## Cysteine-glutathione disulfide

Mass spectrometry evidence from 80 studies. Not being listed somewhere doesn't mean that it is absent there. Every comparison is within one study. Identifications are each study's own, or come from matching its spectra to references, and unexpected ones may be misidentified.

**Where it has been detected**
• blood plasma (Homo sapiens) — 11 studies
• blood serum (Mus musculus) — 10 studies
• blood plasma (Mus musculus) — 7 studies
• blood serum (Homo sapiens) — 5 studies
• liver (Mus musculus) — 4 studies
• skeletal muscle (Bos taurus) — 2 studies
• liver (Homo sapiens) — 2 studies
• urine (Homo sapiens) — 2 studies
• lung (Mus musculus) — 2 studies
• gastrocnemius muscle (Mus musculus) — 2 studies
• small intestine contents (Mus musculus) — 2 studies
• right ventricle (Rattus norvegicus) — 2 studies
• edible part (Beta vulgaris) — 1 study
• whole animal (Caenorhabditis elegans) — 1 study
• MDCK cells (Canis lupus familiaris) — 1 study
• edible part (Capsicum annuum) — 1 study
• edible part (Daucus carota) — 1 study
• latex (Hevea brasiliensis) — 1 study
• scalp (Homo sapiens) — 1 study
• blood serum (Homo sapiens with Plasmodium falciparum) — 1 study
• saliva (Homo sapiens) — 1 study
• fallopian tube epithelial cells (Homo sapiens) — 1 study
• ovarian cancer cells (Homo sapiens) — 1 study
• UOK262 cells (Homo sapiens) — 1 study
• A549 cells (Homo sapiens) — 1 study
• A549 cells (Homo sapiens with Rickettsia parkeri) — 1 study
• prostate tumor xenograft (Homo sapiens with Mus musculus) — 1 study
• cortical organoids (Homo sapiens) — 1 study
• cerebrospinal fluid (Homo sapiens) — 1 study
• iPSC-derived cardiomyocytes (Homo sapiens) — 1 study
• T cells (Homo sapiens) — 1 study
• IMR-90 cells (Homo sapiens) — 1 study
• bone marrow (Mus musculus) — 1 study
• brain (Mus musculus) — 1 study
• hindbrain (Mus musculus) — 1 study
• feces (Mus musculus with Escherichia coli) — 1 study
• blood (Mus musculus) — 1 study
• blood plasma (Mus musculus with Plasmodium chabaudi) — 1 study
• cecum (Mus musculus) — 1 study
• spleen B cells (Mus musculus) — 1 study
• cecal contents (Mus musculus) — 1 study
• cecal contents (Mus musculus with Eggerthella lenta) — 1 study
• large intestine contents (Mus musculus) — 1 study
• large intestine contents (Mus musculus with Eggerthella lenta) — 1 study
• small intestine contents (Mus musculus with Eggerthella lenta) — 1 study
• cultured kidney cells (Mus musculus) — 1 study
• heart (Mus musculus) — 1 study
• embryonic liver (Mus musculus) — 1 study
• embryonic cerebrospinal fluid (Mus musculus) — 1 study
• colon mucosa (Mus musculus) — 1 study
• stomach contents (Mus musculus) — 1 study
• proximal small intestine contents (Mus musculus) — 1 study
• bronchoalveolar lavage fluid (Mus musculus) — 1 study
• extensor digitorum longus muscle (Mus musculus) — 1 study
• soleus muscle (Mus musculus) — 1 study
• 3T3-L1 cells (Mus musculus) — 1 study
• CD8+ T cells (Mus musculus) — 1 study
• liver (Rattus norvegicus) — 1 study
• hippocampus (Rattus norvegicus) — 1 study
• blood plasma (Rattus norvegicus) — 1 study
• edible part (Solanum lycopersicum) — 1 study
• edible part (Solanum tuberosum) — 1 study
• edible part (Spinacia oleracea) — 1 study
• small intestine contents (microbial community with Mus musculus) — 1 study

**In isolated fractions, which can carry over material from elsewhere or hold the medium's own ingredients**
• egg, polar extract (Apis mellifera) — 1 study

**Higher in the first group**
• Idh3b siRNA vs control siRNA, day 7 of differentiation [mouse 3T3-L1 cells]: quantified only in si-Idh3b day 7 (n=3)
• mdx vs wild type, both without stress [blood plasma of adult male C57BL/10 wild-type and mdx mice]: 2.6-fold (n=8)
• mdx vs wild type, both after scruff stress [blood plasma of adult male C57BL/10 wild-type and mdx mice]: 1.8-fold (n=8)
• DSS colitis (1.5% DSS for 5 days) vs control [cecal contents of C57BL/6 mice]: quantified only in DSS colitis (n=5)
• Escherichia coli colonization vs germ-free [feces of germ-free C57BL/6 mice]: quantified only in E. coli (n=3)
• aged (28 months) vs young (8 weeks) [gastrocnemius muscle of male C57BL/6J mice]: 1.6-fold (n=5)
• transverse aortic constriction vs sham surgery, both on vehicle [heart tissue of mice]: 7.3-fold (n=4)
• SC144 vs vehicle, both in monocrotaline rats [right ventricular free wall of adult male rats]: 2.6-fold (n=10)
• fasting for 4 hours vs fed ad libitum [whole Caenorhabditis elegans worms]: 1.5-fold (n=3)

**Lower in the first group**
• MDI differentiation day 4 vs undifferentiated [mouse 3T3-L1 cells]: quantified only in Day 0 (n=3)
• day 7 of differentiation vs day 0, control siRNA [mouse 3T3-L1 cells]: quantified only in si-Ctr day 0 (n=3)
• during COVID-19 vs before COVID-19 diagnosis [plasma of patients with COVID-19]: 2.2-fold (n=86)
• antibiotic cocktail vs normal drinking water, both exposed to air [serum of adult male C57BL/6J mice]: 1.6-fold (n=7)
• G6pd knockout vs G6pd control [activated splenic naive CD8+ T cells from male C57BL/6J mice, cultured with anti-CD3, anti-CD28 and IL-2 for 24 h]: 2.1-fold (n=3)
• 14SM colonization vs germ-free, both on fiber-rich diet [cecal contents of BALB/c mice colonized with a 14-member synthetic human gut microbiota vs cecal contents of germ-free BALB/c mice]: 2.9-fold (n=4)
• monocrotaline with vehicle vs control [right ventricular free wall of adult male rats]: 2.4-fold (n=10)
• grass-fed (pasture-finished) vs grain-fed [longissimus dorsi muscle (ribeye) of Black Angus cattle]: 3.3-fold (n=8)